# Proteome of kale cultivar K9 leaves harvested at the end of the night under LED lighting (rows 1–262 of 5244)

This page covers leaves of the kale cultivar K9 (Brassica oleracea var. sabellica), grown indoors under LED light at several intensities and harvested at ZT23, one hour before the lights come on. Material from the different light intensities is combined. Identifications rely on a reference proteome from another B. oleracea variety, so many proteins have only domain-based names.

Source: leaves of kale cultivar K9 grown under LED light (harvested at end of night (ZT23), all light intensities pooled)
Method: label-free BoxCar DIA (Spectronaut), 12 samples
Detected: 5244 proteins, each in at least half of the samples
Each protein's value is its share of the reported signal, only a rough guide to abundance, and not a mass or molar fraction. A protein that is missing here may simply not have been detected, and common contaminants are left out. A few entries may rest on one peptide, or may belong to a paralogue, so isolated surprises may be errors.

Ribulose bisphosphate carboxylase small chain (RBCS): 7.7%; Chlorophyll a-b binding protein, chloroplastic (A0A0D3CEM3): 4.4%; Ribulose bisphosphate carboxylase small chain (A0A0D3BZL6): 3.5%; Histone H2A (A0A0D3B5Q7): 3.5%; 33 kDa subunit of oxygen evolving system of photosystem II (A0A0D3AYU0): 1.8%; Uncharacterized protein (A0A0D3BN26): 1.4%; Ribulose bisphosphate carboxylase large chain (A0A0D3DAG3): 1.3%; ATPase_AAA_core domain-containing protein (A0A0D3B5W7): 1.2%; Elongation factor 1-alpha (A0A0D3C8E5): 1.1%; Chlorophyll a-b binding protein, chloroplastic (A0A0D3DX36): 0.87%; Ribulose bisphosphate carboxylase large chain (A0A0D2ZQG6): 0.84%; Photosystem II D2 protein (A0A0D3BE55): 0.73%; Phosphoglycerate kinase (A0A0D3CKS7): 0.59%; RuBisCO large subunit-binding protein subunit alpha, chloroplastic (A0A0D3B7B3): 0.58%; Chlorophyll a-b binding protein, chloroplastic (A0A0D3B4U6): 0.57%; Photosystem II CP43 reaction center protein (A0A0D3CFB6): 0.57%; Carbonic anhydrase (A0A0D3CND4): 0.57%; Glutamine synthetase (A0A0D3BZ71): 0.56%; Glyceraldehyde-3-phosphate dehydrogenase (A0A0D3C9T6): 0.56%.
Sinigrinase (A0A0D3AXF1): 0.56%; Glyceraldehyde-3-phosphate dehydrogenase (A0A0D3C9I2): 0.56%; Chlorophyll a-b binding protein, chloroplastic (A0A0D3AT72): 0.54%; ATPase_AAA_core domain-containing protein (A0A0D3C580): 0.52%; Transketolase (A0A0D3DUP5): 0.51%; Sedoheptulose-1,7-bisphosphatase, chloroplastic (A0A0D3BXN3): 0.51%; Photosystem II CP47 reaction center protein (A0A0D3BK57): 0.49%; Photosystem I reaction center subunit III (A0A0D3D5L8): 0.48%; Photosystem I reaction center subunit II, chloroplastic (A0A0D3E051): 0.48%; Epimerase domain-containing protein (A0A0D3C8Q5): 0.48%; PsbP domain-containing protein (A0A0D3DYQ1): 0.46%; (S)-2-hydroxy-acid oxidase (A0A0D3BBA2): 0.42%; Histone H2B (A0A0D3C2P1): 0.4%; PSI subunit V (A0A0D3BZ50): 0.39%; (S)-2-hydroxy-acid oxidase (A0A0D3CK91): 0.39%; Ferredoxin (A0A0D3DP08): 0.39%; Photosystem II 22 kDa protein, chloroplastic (A0A0D3CNM2): 0.38%; Sinigrinase (A0A0D3CXS0): 0.36%; Fructose-bisphosphate aldolase (A0A0D3A0U9): 0.34%.
Chlorophyll a-b binding protein, chloroplastic (A0A0D3CLT0): 0.33%; H(+)-transporting two-sector ATPase (A0A0D3D530): 0.31%; Uncharacterized protein (A0A0D3DMN8): 0.29%; Glutathione S-transferase (A0A0D3CVZ7): 0.28%; Catalase (A0A0D3D7T0): 0.28%; Serine hydroxymethyltransferase (A0A0D3A152): 0.28%; Alanine--glyoxylate aminotransferase (A0A0D3E2U4): 0.27%; Photosystem I (A0A0D3EEW1): 0.27%; Chlorophyll a-b binding protein, chloroplastic (A0A0D3E520): 0.26%; Chlorophyll a-b binding protein, chloroplastic (A0A0D3BQY2): 0.26%; 40S ribosomal protein S4 (A0A0D3B033): 0.26%; Fructose-bisphosphate aldolase (A0A0D3DW83): 0.25%; Elongation factor Tu (A0A0D3A4L7): 0.25%; Triosephosphate isomerase, cytosolic (A0A0D3BXQ9): 0.25%; Histone domain-containing protein (A0A0D3DNK7): 0.25%; SOR_SNZ domain-containing protein (A0A0D3C4Y0): 0.25%; Glycine cleavage system P protein (A0A0D3A2C6): 0.24%; RuBisCO large subunit-binding protein subunit beta, chloroplastic (A0A0D3BN92): 0.24%; Photosystem I reaction center subunit psaK, chloroplastic (A0A0D3BJ43): 0.24%.
Cytochrome f (A0A0D3DP25): 0.24%; Glutaredoxin-dependent peroxiredoxin (A0A0D3DSN3): 0.23%; Thioredoxin-dependent peroxiredoxin (A0A0D3AEF6): 0.23%; Large ribosomal subunit protein uL6 alpha-beta domain-containing protein (A0A0D3AT63): 0.23%; ATP synthase gamma chain, chloroplastic (A0A0D3ASN3): 0.23%; ATP synthase delta chain, chloroplastic (A0A0D3B7W4): 0.23%; Clp R domain-containing protein (A0A0D3A9B7): 0.22%; 40S ribosomal protein S3a (A0A0D3AFK9): 0.22%; Chlorophyll a-b binding protein, chloroplastic (A0A0D3D5W2): 0.21%; 5-methyltetrahydropteroyltriglutamate--homocysteine S-methyltransferase (A0A0D3AJM6): 0.2%; Aminotran_1_2 domain-containing protein (A0A0D3CCN9): 0.2%; Catalase (A0A0D3BL76): 0.19%; ATP synthase subunit alpha, mitochondrial (11271709): 0.19%; Uncharacterized protein (A0A0D3DWB1): 0.18%; Carbonic anhydrase (A0A0D3AJ33): 0.18%; 40S ribosomal protein S16 (A0A0D3B9L3): 0.18%; 50S ribosomal protein L5, chloroplastic (A0A0D3B940): 0.17%; Chlorophyll a-b binding protein, chloroplastic (A0A0D3BQC7): 0.17%; 14_3_3 domain-containing protein (A0A0D3D1J9): 0.17%.
KH type-2 domain-containing protein (A0A0D3B4F1): 0.17%; Glyceraldehyde-3-phosphate dehydrogenase (A0A0D2ZPE9): 0.17%; Thioredoxin domain-containing protein (A0A0D3B544): 0.17%; Glutamine amidotransferase type-2 domain-containing protein (A0A0D3EHZ6): 0.16%; 40S ribosomal protein S6 (A0A0D3A2T1): 0.16%; Ferredoxin--NADP(+) reductase (A0A0D3AYT2): 0.16%; Peptidyl-prolyl cis-trans isomerase (A0A0D3BWC2): 0.16%; Chlorophyll a-b binding protein, chloroplastic (A0A0D3AHD4): 0.16%; Aminomethyltransferase (A0A0D3DXW2): 0.16%; 60S ribosomal protein L18a (A0A0D3B4U7): 0.16%; 5-methyltetrahydropteroyltriglutamate--homocysteine S-methyltransferase (A0A0D3EEL1): 0.16%; Tr-type G domain-containing protein (A0A0D3AXH2): 0.15%; Photosystem I reaction center subunit III (A0A0D3CF58): 0.15%; Uncharacterized protein (A0A0D3A5X5): 0.15%; Thioredoxin domain-containing protein (A0A0D3D116): 0.15%; Actin 7 (A0A0D3EGN0): 0.15%; Peptidyl-prolyl cis-trans isomerase (A0A0D3DV08): 0.15%; DUF1995 domain-containing protein (A0A0D3E138): 0.15%; Cysteine synthase (A0A0D3DUU3): 0.15%.
Catalase (A0A0D3DHS1): 0.14%; Large ribosomal subunit protein uL3c (A0A0D3B6F7): 0.14%; Chlorophyll a-b binding protein, chloroplastic (A0A0D3BHT5): 0.14%; Geranylgeranyl reductase (A0A0D3AQH8): 0.14%; Histone H4 (A0A0D3C2P6): 0.14%; Large ribosomal subunit protein uL6 alpha-beta domain-containing protein (A0A0D3CS70): 0.14%; CN hydrolase domain-containing protein (A0A0D3AJG2): 0.14%; Glyceraldehyde-3-phosphate dehydrogenase (A0A0D3DKD8): 0.14%; D-fructose-1,6-bisphosphate 1-phosphohydrolase (A0A0D3DSX5): 0.14%; 60S ribosomal protein L12 (A0A0D2ZTX7): 0.14%; 20 kDa chaperonin, chloroplastic (A0A0D3AK84): 0.14%; Arginase (A0A0D3B8E0): 0.14%; Enoyl-[acyl-carrier-protein] reductase [NADH], chloroplastic (A0A0D3D4C8): 0.13%; RRM domain-containing protein (A0A0D3A0W9): 0.13%; Tubulin beta chain (A0A0D3E6G1): 0.13%; Ribosomal protein S7 (A0A0D3DEK0): 0.13%; Ribosomal_L2_C domain-containing protein (A0A0D3D368): 0.13%; Photosystem I reaction center subunit N, chloroplastic (A0A0D3BF86): 0.13%; RNA helicase (A0A0D3ADT8): 0.13%.
40S ribosomal protein S15a (A0A0D3C8C6): 0.13%; ADP/ATP translocase (A0A0D3AIV0): 0.13%; Expansin (A0A0D3C5G6): 0.13%; (3R)-hydroxymyristoyl-[acyl-carrier-protein] dehydratase (A0A0D3B0G3): 0.13%; Apocytochr_F_N domain-containing protein (A0A0D2ZXA0): 0.13%; Biotin carboxylase (A0A0D3C8Z9): 0.13%; 16 kDa subunit of oxygen evolving system of photosystem II (A0A0D3E811): 0.12%; Uncharacterized protein (A0A0D3DYA3): 0.12%; Water-soluble chlorophyll protein (A0A0D2ZQS5): 0.12%; Tubulin alpha chain (A0A0D3CPM5): 0.12%; Fructose-bisphosphate aldolase (A0A0D3BYD7): 0.12%; S-adenosylmethionine synthase (A0A0D3DZW9): 0.12%; Uncharacterized protein (A0A0D3D5N6): 0.12%; Small ribosomal subunit protein cS22 (A0A0D3BYK4): 0.11%; AAI domain-containing protein (A0A0D3E2S9): 0.11%; PNP_UDP_1 domain-containing protein (A0A0D3DGP5): 0.11%; Clp R domain-containing protein (A0A0D3B420): 0.11%; 60S ribosomal protein L27 (A0A0D3BCQ2): 0.11%; Malate dehydrogenase (A0A0D3EGP4): 0.11%.
NAD(P)-bd_dom domain-containing protein (A0A0D3C4U5): 0.11%; 40S ribosomal protein S14 (A0A0D3BAR1): 0.11%; NmrA domain-containing protein (A0A0D3BL52): 0.11%; Uncharacterized protein (A0A0D3AK03): 0.11%; LRRNT_2 domain-containing protein (A0A0D3CHW5): 0.11%; Thioredoxin-dependent peroxiredoxin (A0A0D2ZRQ6): 0.11%; Phosphoribulokinase (A0A0D3CDK7): 0.11%; Glucose-1-phosphate adenylyltransferase (A0A0D3AJV0): 0.11%; Actin (A0A0D3CS69): 0.11%; RING-type E3 ubiquitin transferase (A0A0D3DJH9): 0.1%; 3-oxoacyl-[acyl-carrier-protein] reductase (A0A0D3CDZ0): 0.1%; V-ATPase 69 kDa subunit (A0A0D3CVY0): 0.1%; 60S ribosomal protein L23 (A0A0D3B9M0): 0.1%; Fructose-bisphosphate aldolase (A0A0D3A6M9): 0.099%; Sulfate adenylyltransferase (A0A0D3A872): 0.099%; Chlorophyll a-b binding protein, chloroplastic (A0A0D3DBD3): 0.097%; RRM domain-containing protein (A0A0D3C4R0): 0.097%; Serine hydroxymethyltransferase (A0A0D3DKC0): 0.097%; Chlorophyll a-b binding protein, chloroplastic (A0A0D3BWE5): 0.096%.
phosphoglycolate phosphatase (A0A0D3BZB9): 0.096%; 60S ribosomal protein L22-2 (A0A0D3B9T6): 0.096%; Epithiospecifier protein (A0A0D3D8Y7): 0.095%; Ribosomal_L16 domain-containing protein (A0A0D3DYI1): 0.095%; PEROXIDASE_4 domain-containing protein (A0A0D3B8D6): 0.093%; Chlorophyll a-b binding protein, chloroplastic (A0A0D3BDG0): 0.093%; EF1_GNE domain-containing protein (A0A0D3EE13): 0.093%; Mitochondrial phosphate transporter (A0A0D3AIY2): 0.092%; 60S ribosomal protein L13 (A0A0D3A9C9): 0.092%; Uncharacterized protein (A0A0D3AXH8): 0.091%; ATP synthase subunit beta (A0A0D3AI86): 0.09%; Uncharacterized protein (A0A0D3EFY2): 0.09%; 40S ribosomal protein S7 (A0A0D3B9F5): 0.09%; ADP-ribosylation factor (A0A0D3CXG3): 0.089%; TCTP domain-containing protein (A0A0D3AD38): 0.089%; 14_3_3 domain-containing protein (A0A0D3AIF5): 0.089%; Chlorophyll a-b binding protein, chloroplastic (A0A0D3BS61): 0.089%; NADH-ubiquinone oxidoreductase chain 1 (A0A0D3BXZ7): 0.088%; AMP-binding domain-containing protein (A0A0D3A5R2): 0.088%.
CYTB_CTER domain-containing protein (A0A0D3DL14): 0.088%; Uncharacterized protein (A0A0D3DK72): 0.088%; RNA helicase (A0A0D3DCM6): 0.088%; Nucleoside diphosphate kinase (A0A0D3BNB0): 0.087%; Malate dehydrogenase (A0A0D3DIT7): 0.087%; Ubiquitin (A0A0D3B727): 0.087%; Chlorophyll a-b binding protein, chloroplastic (A0A0D3AAQ4): 0.087%; Epimerase domain-containing protein (A0A0D3DCA0): 0.087%; Hydrolase_4 domain-containing protein (A0A0D3B1Z4): 0.086%; 40S ribosomal protein S8 (A0A0D3EDU6): 0.086%; Glutathione transferase (A0A0D3BNJ0): 0.086%; Glutathione transferase (A0A0D3C387): 0.085%; glycerate dehydrogenase (A0A0D3CYU7): 0.084%; Ribosomal protein L15 (A0A0D3A7I4): 0.084%; Fructose-bisphosphate aldolase (A0A0D3DIE9): 0.084%; Transket_pyr domain-containing protein (A0A0D3CV14): 0.084%; Uncharacterized protein (A0A0D3B080): 0.084%; SUI1 domain-containing protein (A0A0D3DGC8): 0.083%; Peroxidase (A0A0D3CZW5): 0.083%.
Large ribosomal subunit protein uL1c (A0A0D3BW18): 0.083%; Ribosomal_S17_N domain-containing protein (A0A0D3A9C6): 0.083%; Bulb-type lectin domain-containing protein (A0A0D3D1P0): 0.082%; Malate dehydrogenase (A0A0D3AIB3): 0.081%; 60S ribosomal protein L3 (A0A0D3D9N2): 0.081%; Uncharacterized protein (A0A0D3DNL4): 0.08%; Large ribosomal subunit protein uL11c (A0A0D3CDV7): 0.08%; Diadenosine tetraphosphate synthetase (A0A0D3CEL8): 0.08%; Glutamate-1-semialdehyde 2,1-aminomutase (A0A0D3E225): 0.078%; Aminotransferase class I/classII domain-containing protein (A0A0D3BLL1): 0.077%; Ribosomal protein L5 C-terminal domain-containing protein (A0A0D3AUD9): 0.077%; S-adenosylmethionine synthase (A0A0D3B5A9): 0.077%; 60S ribosomal protein L34 (A0A0D3CZB9): 0.076%; AAA domain-containing protein (A0A0D3DJ59): 0.076%; Epimerase domain-containing protein (A0A0D3BW44): 0.075%; Vacuolar proton pump subunit B (A0A0D3DQJ4): 0.075%; Ribosomal_L18e/L15P domain-containing protein (A0A0D3E7Y2): 0.075%; Large ribosomal subunit protein uL6c (A0A0D3C7R2): 0.075%; Aminotran_1_2 domain-containing protein (A0A0D3BL41): 0.075%.
H15 domain-containing protein (A0A0D3C357): 0.075%; Adenosylhomocysteinase (A0A0D3BYU9): 0.074%; Ferredoxin (A0A0D3AAH8): 0.074%; HATPase_c domain-containing protein (A0A0D3DFT9): 0.074%; Aldedh domain-containing protein (A0A0D3C1Q3): 0.073%; Pyr_redox_2 domain-containing protein (A0A0D3E413): 0.073%; MFS domain-containing protein (A0A0D3EFP9): 0.071%; HATPase_c domain-containing protein (A0A0D3E7V5): 0.071%; V-type proton ATPase subunit C (A0A0D3C9J5): 0.071%; Aspartate aminotransferase (A0A0D3A2Q4): 0.071%; Glyceraldehyde-3-phosphate dehydrogenase (A0A0D3ARQ8): 0.071%; Phosphoglucomutase (alpha-D-glucose-1,6-bisphosphate-dependent) (A0A0D3DR09): 0.07%; Thioredoxin-dependent peroxiredoxin (A0A0D3EHD9): 0.07%; DUF642 domain-containing protein (A0A0D3DCU5): 0.069%; PsbP domain-containing protein (A0A0D3DJ65): 0.069%; ATP synthase subunit b', chloroplastic (A0A0D3A2N7): 0.069%; Peptidase A1 domain-containing protein (A0A0D3DT06): 0.068%; Phosphoglycerate kinase (A0A0D3BB01): 0.068%; ACT domain-containing protein (A0A0D3CAV9): 0.068%.
Aspartate aminotransferase (A0A0D3B0M4): 0.068%; Cell division cycle protein 48 homolog (A0A0D3BAC2): 0.067%; AAA domain-containing protein (A0A0D3CYR2): 0.067%; Pyr_redox_2 domain-containing protein (A0A0D3DSM2): 0.067%; PAP_fibrillin domain-containing protein (A0A0D3BP88): 0.067%; Ribosomal_S13_N domain-containing protein (A0A0D3BQ24): 0.067%; 40S ribosomal protein S7 (A0A0D3B1F4): 0.066%; 40S ribosomal protein S17 (A0A0D3AHT8): 0.066%; FAS1 domain-containing protein (A0A0D3BDD6): 0.066%; Tonoplast intrinsic protein (A0A0D2ZPE6): 0.064%; Aminotran_1_2 domain-containing protein (A0A0D3A5M6): 0.063%; 50S ribosomal protein L9, chloroplastic (A0A0D3A8J3): 0.063%; ATP synthase subunit gamma, mitochondrial (A0A0D3B4L2): 0.063%; CAAD domain-containing protein (A0A0D3B934): 0.063%; Aldedh domain-containing protein (A0A0D3DVN9): 0.061%; Ribos_L4_asso_C domain-containing protein (A0A0D3CLN1): 0.061%; Protein RETICULATA-RELATED 4, chloroplastic (A0A0D3EFY6): 0.06%; Ribosomal_L16 domain-containing protein (A0A0D3CZD5): 0.06%; Aconitate hydratase (A0A0D3D4E9): 0.06%.
Pyr_redox_2 domain-containing protein (A0A0D3CTH4): 0.06%; AAA domain-containing protein (A0A0D3AK24): 0.06%; 40S ribosomal protein S18 (A0A0D3B7X1): 0.06%; Sinigrinase (A0A0D3BPV0): 0.06%; Uncharacterized protein (A0A0D3CD16): 0.06%; Large ribosomal subunit protein uL18c (A0A0D3DJR5): 0.06%; Ketol-acid reductoisomerase (A0A0D3D811): 0.06%; 60S ribosomal protein L7a (A0A0D3BNJ7): 0.06%; Uncharacterized protein (A0A0D3BE26): 0.06%; Peptidase A1 domain-containing protein (A0A0D3BY39): 0.059%; Phosphoglycerate kinase (A0A0D3D1V1): 0.059%; S10_plectin domain-containing protein (A0A0D3B3T4): 0.059%; Lipase_GDSL domain-containing protein (A0A0D3CQU2): 0.058%; S-(hydroxymethyl)glutathione dehydrogenase (A0A0D3E6B9): 0.058%; Alanine--glyoxylate aminotransferase (A0A0D3BDK9): 0.058%.

The most abundant proteins are those of carbon fixation and light harvesting: Rubisco, chlorophyll a/b-binding proteins, photosystem subunits and Calvin cycle enzymes such as phosphoglycerate kinase, GAPDH, transketolase and sedoheptulose-1,7-bisphosphatase. Two myrosinase (sinigrinase) entries rank high, consistent with the glucosinolate–myrosinase defence system of crucifers.